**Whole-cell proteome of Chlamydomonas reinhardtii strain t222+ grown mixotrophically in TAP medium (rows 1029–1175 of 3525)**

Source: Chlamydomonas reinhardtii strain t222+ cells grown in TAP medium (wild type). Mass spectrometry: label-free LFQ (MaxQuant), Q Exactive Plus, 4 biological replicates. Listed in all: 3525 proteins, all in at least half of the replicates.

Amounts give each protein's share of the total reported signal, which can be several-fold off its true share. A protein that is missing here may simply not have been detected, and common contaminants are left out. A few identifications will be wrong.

1029. CHLRE_09g401515v5 //unknown protein//: 100 ppm
1030. CHLRE_10g428200v5 (1 of 1) PTHR24012:SF492 - HETEROGENEOUS NUCLEAR RIBONUCLEOPROTEIN A0: 100 ppm
1031. CHLRE_03g145507v5 //unknown protein//: 100 ppm
1032. PRORS1 organellar class II (G, H, P and S) aminoacyl tRNA synthetase___(1 of 1) PTHR11451//PTHR11451:SF6 - TRNA SYNTHETASE-RELATED // SUBFAMILY NOT NAMED: 100 ppm
1033. CHLRE_10g443700v5 (1 of 5) PTHR22849//PTHR22849:SF39 - WDSAM1 PROTEIN // SUBFAMILY NOT NAMED: 100 ppm, detected in 3 of 4
1034. CHLM: 100 ppm
1035. CGL63 Conserved in the Green Lineage: 100 ppm
1036. CHLRE_06g249750v5 (1 of 1) PF07382//PF13374 - Histone H1-like nucleoprotein HC2 (HC2) // Tetratricopeptide repeat (TPR_10): 100 ppm
1037. CHLRE_16g687182v5 //unknown protein//: 100 ppm
1038. THIC Hydroxymethylpyrimidine phosphate synthase___(1 of 1) 4.1.99.17 - Phosphomethylpyrimidine synthase: 100 ppm
1039. CHLRE_03g158800v5 (1 of 1) 3.1.2.12 - S-formylglutathione hydrolase: 99 ppm
1040. HEL57 DEAD box RNA helicase___(1 of 1) K14811 - ATP-dependent RNA helicase DBP3: 99 ppm
1041. Ppc1 Phosphoenolpyruvate carboxylase 1: 99 ppm
1042. CHLRE_01g038850v5 (1 of 1) PTHR24012//PTHR24012:SF308 - FAMILY NOT NAMED // PROTEIN Y55F3AM.3, ISOFORM A: 99 ppm
1043. CHLRE_03g195388v5 //unknown protein//: 99 ppm, detected in 3 of 4
1044. CHLRE_11g479250v5 (1 of 1) K14319 - Ran GTPase-activating protein 1 (RANGAP1): 99 ppm
1045. CHLRE_02g085950v5 (1 of 1) PTHR33415//PTHR33415:SF3 - FAMILY NOT NAMED // EMB514: 99 ppm
1046. CHLRE_02g083600v5 (1 of 1) PTHR23305//PTHR23305:SF7 - GTP-BINDING PROTEIN-RELATED // SUBFAMILY NOT NAMED: 98 ppm
1047. CHLRE_04g219950v5 (1 of 2) KOG4307 - RNA binding protein RBM12/SWAN: 98 ppm
1048. CPE1 chloroplast processing enzyme___(1 of 1) PTHR11851:SF152 - PROTEIN UCR-2.3: 98 ppm
1049. CHLRE_08g380201v5 Uncharacterized protein: 98 ppm
1050. LCI16 Early light-inducible protein___(1 of 6) PTHR14154//PTHR14154:SF5 - UPF0041 BRAIN PROTEIN 44-RELATED // EARLY LIGHT-INDUCED PROTEIN 1, CHLOROPLASTIC-RELATED: 98 ppm
1051. ZDS1 Zeta-carotene desaturase___(1 of 1) 1.3.5.6 - 9,9-di-cis-zeta-carotene desaturase / Zeta-carotene desaturase: 98 ppm
1052. OTC1 Ornithine carbamoyltransferase___(1 of 1) 2.1.3.3 - Ornithine carbamoyltransferase / OTCase: 98 ppm
1053. EIF3X Uncharacterized protein: 97 ppm
1054. CHLRE_12g549852v5 (1 of 2) KOG1611 - Predicted short chain-type dehydrogenase: 97 ppm
1055. PHC28 Pherophorin-chlamydomonas homolog 28___(1 of 70) PF12499 - Pherophorin (DUF3707): 97 ppm
1056. CLC1 Clathrin light chain___(1 of 1) PTHR10639 - CLATHRIN LIGHT CHAIN: 97 ppm
1057. CHLRE_01g004950v5 Conserved Protein with Putative intracellular protease/amidase domain___(1 of 2) 4.2.1.130 - D-lactate dehydratase / Glyoxylase III: 97 ppm
1058. RPN9 26S proteasome regulatory subunit___(1 of 1) K03039 - 26S proteasome regulatory subunit N9 (PSMD13, RPN9): 97 ppm
1059. RPN12 26S proteasome regulatory subunit___(1 of 1) K03031 - 26S proteasome regulatory subunit N12 (PSMD8, RPN12): 97 ppm
1060. CHLRE_12g542350v5 Universal Stress-Domain Containing Protein___(1 of 2) PTHR31964:SF26 - SUGAR UTILIZATION REGULATORY PROTEIN IMP2: 96 ppm
1061. QCR8 Ubiquinol:cytochrome c oxidoreductase 9 kDa subunit___(1 of 1) PF10890 - Protein of unknown function (DUF2741) (DUF2741): 96 ppm
1062. CHLRE_06g278225v5 (1 of 1) PTHR22767//PTHR22767:SF2 - N-TERMINAL ACETLYTRANSFERASE-RELATED // NAT1: 95 ppm
1063. CHLRE_06g278087v5 (1 of 4) PTHR16222//PTHR16222:SF17 - ADP-RIBOSYLGLYCOHYDROLASE // SUBFAMILY NOT NAMED: 95 ppm
1064. CHLRE_09g402450v5 (1 of 1) 3.6.4.8 - Proteasome ATPase / RP triple-A protein: 95 ppm
1065. CTH1: 95 ppm
1066. CHLRE_03g208000v5 (1 of 1) KOG3416 - Predicted nucleic acid binding protein: 94 ppm
1067. ERF1 Eukaryotic release factor___(1 of 1) K03265 - peptide chain release factor subunit 1 (ETF1, ERF1): 94 ppm
1068. CHLRE_05g230850v5 //unknown protein//: 94 ppm
1069. LPA1 Photosystem-II repair protein___(1 of 1) PF11998//PF13414 - Protein of unknown function (DUF3493) (DUF3493) // TPR repeat (TPR_11): 94 ppm
1070. CHLRE_12g517100v5 (1 of 2) 5.5.1.6 - Chalcone isomerase / Chalcone--flavanone isomerase: 94 ppm
1071. LCI11C Low-CO2-inducible membrane protein___(1 of 10) PF01062 - Bestrophin, RFP-TM, chloride channel (Bestrophin): 94 ppm
1072. CHLRE_13g577900v5 (1 of 1) PF13865 - C-terminal duplication domain of Friend of PRMT1 (FoP_duplication): 93 ppm
1073. CHLRE_16g689087v5 related to reticulon___(1 of 1) PTHR10994//PTHR10994:SF71 - RETICULON // RETICULON-LIKE PROTEIN B3: 93 ppm
1074. Cre02.g113400.t1.2 Parkin Co-Regulated Gene Protein___(1 of 1) PTHR21207//PTHR21207:SF2 - PARKIN COREGULATED GENE PROTEIN PARK2 COREGULATED // PARKIN COREGULATED GENE PROTEIN: 93 ppm
1075. CHLRE_12g541800v5 (1 of 2) 3.4.21.26 - Prolyl oligopeptidase / Prolyl endopeptidase: 93 ppm
1076. PSBP4 PsbP-like protein anchored in thylakoid lumen___(1 of 14) PF01789 - PsbP (PsbP): 93 ppm
1077. PRX5 Peroxiredoxin, type II___(1 of 2) PTHR10430//PTHR10430:SF16 - PEROXIREDOXIN // PEROXIREDOXIN-5, MITOCHONDRIAL: 92 ppm
1078. POA5 20S proteasome alpha subunit E___(1 of 1) K02729 - 20S proteasome subunit alpha 5 (PSMA5): 92 ppm
1079. CHLRE_12g508250v5 USP domain-containing protein: 92 ppm
1080. REF1 RNA Export Factor___(1 of 1) K12881 - THO complex subunit 4 (THOC4, ALY): 92 ppm
1081. FAP15 Flagellar Associated Protein 15___(1 of 1) K06269 - serine/threonine-protein phosphatase PP1 catalytic subunit (PPP1C): 92 ppm
1082. PNP1 Chloroplast polyribonucleotide phosphorylase___(1 of 1) 2.7.7.8 - Polyribonucleotide nucleotidyltransferase / Polynucleotide phosphorylase: 92 ppm
1083. CHLRE_06g260950v5 (1 of 1) K12483 - EH domain-containing protein 1 (EHD1): 92 ppm
1084. FAP252 Flagellar Associated Protein 252___(1 of 1) PTHR10891:SF596 - SPERMATOGENESIS-ASSOCIATED PROTEIN 21: 91 ppm
1085. HDA16 Histone deacetylase___(1 of 1) K11644 - paired amphipathic helix protein Sin3a (SIN3A): 91 ppm
1086. CHLRE_12g498950v5 //unknown protein//: 91 ppm
1087. CNK4 NimA-related protein kinase___(1 of 1) PTHR24361//PTHR24361:SF311 - MITOGEN-ACTIVATED KINASE KINASE KINASE // SUBFAMILY NOT NAMED: 91 ppm
1088. NUOB16 NADH:ubiquinone oxidoreductase B16.6 subunit___(1 of 1) K11353 - NADH dehydrogenase (ubiquinone) 1 alpha subcomplex subunit 13 (NDUFA13): 91 ppm
1089. TSL1 Leucyl-tRNA synthetase___(1 of 1) PTHR11946:SF7 - LEUCINE--TRNA LIGASE, MITOCHONDRIAL-RELATED: 91 ppm
1090. CPLD18 Conserved in the Plant Lineage and Diatoms___(1 of 2) PTHR33471:SF5 - EXPRESSED PROTEIN: 91 ppm
1091. CHLI2 Magnesium chelatase subunit I, isoform 2___(1 of 2) PTHR32039//PTHR32039:SF9 - FAMILY NOT NAMED // MAGNESIUM-CHELATASE SUBUNIT CHLI-2, CHLOROPLASTIC: 90 ppm
1092. CHLRE_13g567800v5 Protein phosphatase 2A regulatory B subunit___(1 of 1) K11584 - serine/threonine-protein phosphatase 2A regulatory subunit B (PPP2R5): 90 ppm
1093. CHLRE_15g637761v5 (1 of 1) K05677 - ATP-binding cassette, subfamily D (ALD), member 3 (ABCD3, PMP70): 90 ppm
1094. TIC22 22 kDa translocon at the inner membrane of chloroplasts___(1 of 1) PTHR33926//PTHR33926:SF2 - FAMILY NOT NAMED // PROTEIN TIC 22, CHLOROPLASTIC: 90 ppm
1095. PIK1 Phosphatidylinositol 4-kinase___(1 of 1) PTHR10048//PTHR10048:SF15 - PHOSPHATIDYLINOSITOL KINASE // PHOSPHATIDYLINOSITOL 4-KINASE ALPHA-LIKE PROTEIN P2-RELATED: 90 ppm
1096. CAG1 Gamma carbonic anhydrase___(1 of 1) PTHR13061//PTHR13061:SF7 - DYNACTIN SUBUNIT P25 // SUBFAMILY NOT NAMED: 90 ppm
1097. NUOP3 NADH:ubiquinone oxidoreductase 22 kDa subunit: 90 ppm
1098. PHC23 Pherophorin-chlamydomonas homolog 23___(1 of 70) PF12499 - Pherophorin (DUF3707): 90 ppm
1099. CHLRE_07g326100v5 //unknown protein//: 90 ppm
1100. CHLRE_11g467640v5 //unknown protein//: 90 ppm
1101. GSH2 Glutathione synthetase___(1 of 1) 6.3.2.3 - Glutathione synthase / GSH synthetase: 89 ppm
1102. SEC61B SEC61-beta subunit of ER-translocon___(1 of 1) K09481 - protein transport protein SEC61 subunit beta (SEC61B, SBH2): 89 ppm
1103. rpl20 Large ribosomal subunit protein bL20c: 89 ppm
1104. GPX5 Glutathione peroxidase-like peroxiredoxin GPX5: 89 ppm
1105. RIR1 Ribonucleoside-diphosphate reductase R1 subunit___(1 of 1) K10807 - ribonucleoside-diphosphate reductase subunit M1 (RRM1): 89 ppm
1106. TSU1 Thiosulfate sulfurtransferase___(1 of 1) K01011 - thiosulfate/3-mercaptopyruvate sulfurtransferase (TST, MPST, sseA): 88 ppm
1107. CHLRE_12g495650v5 (1 of 2) PTHR19847 - WD40 REPEAT PROTEIN: 88 ppm
1108. CHLRE_03g183100v5 Uncharacterized protein: 88 ppm
1109. AP1G1 Gamma1-Adaptin___(1 of 1) K12391 - AP-1 complex subunit gamma-1 (AP1G1): 88 ppm
1110. CHLRE_09g393650v5 (1 of 1) PF00069//PF01590 - Protein kinase domain (Pkinase) // GAF domain (GAF): 88 ppm
1111. CHLRE_02g098250v5 Pyridoxamine 5-phosphate oxidase-like protein___(1 of 1) PTHR13343//PTHR13343:SF4 - CREG1 PROTEIN // SUBFAMILY NOT NAMED: 88 ppm
1112. CHLRE_12g483650v5 (1 of 3) PTHR11584//PTHR11584:SF316 - SERINE/THREONINE PROTEIN KINASE // SERINE/THREONINE-PROTEIN KINASE STN7, CHLOROPLASTIC: 88 ppm
1113. RPN8 26S proteasome regulatory subunit___(1 of 1) K03038 - 26S proteasome regulatory subunit N8 (PSMD7, RPN8): 87 ppm
1114. AOF7 Flavin-containing amine oxidase___(1 of 1) PTHR10742:SF287 - PROTEIN GLF-1: 87 ppm
1115. CHLRE_16g683550v5 (1 of 2) 1.6.2.4 - NADPH--hemoprotein reductase / TPNH-cytochrome c reductase: 86 ppm
1116. CHLH1 Magnesium chelatase subunit H___(1 of 1) PTHR23304//PTHR23304:SF115 - SPOT2-RELATED // MAGNESIUM-CHELATASE SUBUNIT CHLH, CHLOROPLASTIC: 86 ppm
1117. CHLRE_13g603225v5 (1 of 2) K03924 - MoxR-like ATPase (moxR): 86 ppm
1118. CHLRE_12g532100v5 //unknown protein//: 86 ppm
1119. CHLRE_16g685400v5 Uncharacterized protein: 86 ppm
1120. CHLRE_07g347150v5 //unknown protein//: 86 ppm
1121. ACK2 Acetate kinase___(1 of 2) 2.7.2.1 - Acetate kinase / AK: 85 ppm
1122. AEP1 Aldose-1-epimerase___(1 of 1) 5.1.3.3 - Aldose 1-epimerase / Mutarotase: 85 ppm
1123. CHLRE_02g116500v5 Serine carboxypeptidase___(1 of 1) PTHR11802//PTHR11802:SF30 - SERINE PROTEASE FAMILY S10 SERINE CARBOXYPEPTIDASE // PROTEIN Y16B4A.2: 85 ppm
1124. CBR1 NADH-cytochrome b5 reductase___(1 of 3) K00326 - cytochrome-b5 reductase (E1.6.2.2): 85 ppm
1125. ICL2 Isocitrate lyase___(1 of 1) 4.1.3.32 - 2,3-dimethylmalate lyase / (2R,3S)-2,3-dimethylmalate pyruvate-lyase: 85 ppm
1126. CHLRE_04g221400v5 //unknown protein//: 84 ppm
1127. CHLRE_13g578150v5 Regulator of ribonuclease activity___(1 of 1) 4.1.1.3 - Oxaloacetate decarboxylase / Oxaloacetate carboxy-lyase: 84 ppm
1128. SRP2 Beta Subunit of the SRP Receptor___(1 of 1) K12272 - signal recognition particle receptor subunit beta (SRPRB, SRP102): 84 ppm
1129. CHLRE_06g261800v5 Prephenate dehydratase___(1 of 1) 4.2.1.91 - Arogenate dehydratase / Carboxycyclohexadienyl dehydratase: 84 ppm
1130. CHLRE_08g368450v5 (1 of 1) K12667 - oligosaccharyltransferase complex subunit delta (ribophorin II) (SWP1, RPN2): 84 ppm
1131. CHLRE_10g418450v5 //unknown protein//: 84 ppm
1132. CHLRE_03g182950v5 (1 of 1) K12820 - pre-mRNA-splicing factor ATP-dependent RNA helicase DHX15/PRP43 (DHX15, PRP43): 83 ppm
1133. CGL108 Conserved in the Green Lineage___(1 of 1) PTHR12652//PTHR12652:SF10 - PEROXISOMAL BIOGENESIS FACTOR 11 // PEROXISOMAL MEMBRANE PROTEIN PMP27: 83 ppm
1134. TGL1 Triacylglycerol lipase___(1 of 1) PTHR21493//PTHR21493:SF119 - CGI-141-RELATED/LIPASE CONTAINING PROTEIN // TRIGLYCERIDE LIPASE-RELATED: 83 ppm
1135. CRB1 C1, subunit of the circadian RNA-binding protein CHLAMY1___(1 of 1) K13210 - far upstream element-binding protein (FUBP): 83 ppm
1136. CHLRE_12g519900v5 (1 of 1) 6.3.2.13 - UDP-N-acetylmuramoyl-L-alanyl-D-glutamate--2,6-diaminopimelate ligase / UDP-N-acetylmuramyl-tripeptide synthetase: 83 ppm
1137. CHLRE_01g016900v5 (1 of 1) PF14347 - Domain of unknown function (DUF4399) (DUF4399): 83 ppm
1138. CHLRE_03g186000v5 (1 of 1) PF08670 - MEKHLA domain (MEKHLA): 83 ppm
1139. UBC11 E2 Ubiquitin conjugating enzyme___(1 of 1) K10580 - ubiquitin-conjugating enzyme E2 N (UBE2N, BLU, UBC13): 83 ppm
1140. IPB3 Importin beta, RAN-binding protein 7,8___(1 of 1) PTHR10997//PTHR10997:SF18 - IMPORTIN-7, 8, 11 // D-IMPORTIN 7/RANBP7: 82 ppm
1141. CHLRE_09g387393v5 (1 of 4) K06067 - histone deacetylase 1/2 (HDAC1_2): 82 ppm
1142. MYG1 MYG1/GAMM1-like protein___(1 of 1) PTHR11215//PTHR11215:SF1 - METAL DEPENDENT HYDROLASE - RELATED // UPF0160 PROTEIN MYG1, MITOCHONDRIAL: 82 ppm
1143. CHLRE_12g508050v5 ARID domain-containing protein: 82 ppm
1144. YPTC5 GTP-binding protein YPTC5: 82 ppm
1145. MCP28 Mitochondrial substrate carrier protein___(1 of 3) K15103 - solute carrier family 25 (mitochondrial uncoupling protein), member 8/9 (UCP2_3, SLC25A8_9): 82 ppm
1146. COPZ1 Zeta subunit of COP-I complex___(1 of 1) PTHR11043//PTHR11043:SF0 - ZETA-COAT PROTEIN // COATOMER SUBUNIT ZETA-RELATED: 82 ppm
1147. CHLRE_17g706600v5 //unknown protein//: 82 ppm
1148. CHLRE_10g447950v5 //unknown protein//: 82 ppm
1149. SMP1 Small nuclear ribonucleoprotein SmD3___(1 of 1) K11088 - small nuclear ribonucleoprotein D3 (SNRPD3, SMD3): 81 ppm
1150. DAL1 Allantoinase___(1 of 1) 3.5.2.5 - Allantoinase: 81 ppm
1151. OTA1 Ornithine transaminase___(1 of 1) 2.6.1.13 - Ornithine aminotransferase / Ornithine--oxo-acid transaminase: 81 ppm
1152. CHLRE_03g192850v5 (1 of 1) 2.3.1.193 - tRNA(Met) cytidine acetyltransferase: 81 ppm
1153. CHLRE_09g400050v5 //unknown protein//: 81 ppm
1154. HDH1 Histidinol dehydrogenase___(1 of 1) 1.1.1.23 - Histidinol dehydrogenase: 81 ppm
1155. FBA2 Fructose-1,6-bisphosphate aldolase___(1 of 2) PTHR11627:SF20 - FRUCTOSE-BISPHOSPHATE ALDOLASE: 81 ppm
1156. RAB5 RAB-like GTP-Binding Protein___(1 of 1) K07889 - Ras-related protein Rab-5C (RAB5C): 81 ppm
1157. TSG2 Glycyl-tRNA synthetase___(1 of 1) K14164 - glycyl-tRNA synthetase (glyQS): 80 ppm
1158. CHM1 Chorismate mutase___(1 of 1) 5.4.99.5 - Chorismate mutase / Hydroxyphenylpyruvate synthase: 80 ppm
1159. CHLRE_12g556600v5 NADP-dependent glyceraldehyde-3-phosphate dehydrogenase: 80 ppm
1160. CHLRE_11g481000v5 Conserved Ser/Thr Protein Kinase___(1 of 6) K14498 - serine/threonine-protein kinase SRK2 (SNRK2): 80 ppm
1161. Cre08.g364650.t1.1 (1 of 3) 6.1.1.10 - Methionine--tRNA ligase / MetRS: 80 ppm
1162. NOT1 Component of CCR4-NOT transcriptional regulator complex___(1 of 1) K12604 - CCR4-NOT transcription complex subunit 1 (CNOT1, NOT1): 80 ppm
1163. CHLRE_03g144647v5 //unknown protein//: 80 ppm
1164. MYO1 Myosin heavy chain, class XI___(1 of 1) PTHR13140//PTHR13140:SF304 - MYOSIN // MYOSIN IA HEAVY CHAIN-RELATED: 80 ppm
1165. CGL56 Putative rhodanese-like protein___(1 of 1) PTHR34209//PTHR34209:SF1 - FAMILY NOT NAMED // RHODANESE/CELL CYCLE CONTROL PHOSPHATASE SUPERFAMILY PROTEIN: 80 ppm
1166. PKD2 Polycystin-2___(1 of 2) PTHR10877//PTHR10877:SF135 - POLYCYSTIN-RELATED // SUBFAMILY NOT NAMED: 80 ppm
1167. FLA10 Kinesin-like protein FLA10: 80 ppm
1168. FAP31 TPR-Repeat Flagellar Associated Protein 31___(1 of 11) PTHR19959 - KINESIN LIGHT CHAIN: 79 ppm
1169. CHLRE_14g633550v5 Sterol carrier/transfer protein___(1 of 1) 2.3.1.176 - Propanoyl-CoA C-acyltransferase / Sterol carrier protein-X: 79 ppm
1170. POA4 20S proteasome alpha subunit D___(1 of 1) K02731 - 20S proteasome subunit alpha 4 (PSMA7): 79 ppm
1171. CPLD49 saccharopine dehydrogenase-like protein___(1 of 2) PF03435 - Saccharopine dehydrogenase NADP binding domain (Sacchrp_dh_NADP): 79 ppm
1172. CHLRE_09g414050v5 Nucleoside-triphosphatase RuvB-like protein___(1 of 1) K04499 - RuvB-like protein 1 (pontin 52) (RUVBL1, RVB1, INO80H): 79 ppm
1173. HCP2 Hybrid-cluster protein___(1 of 4) 1.7.99.1 - Hydroxylamine reductase / Hydroxylamine (acceptor) reductase: 79 ppm
1174. NUOB10 NADH:ubiquinone oxidoreductase 17.8 kDa subunit: 79 ppm
1175. CHLRE_05g242858v5 //unknown protein//: 79 ppm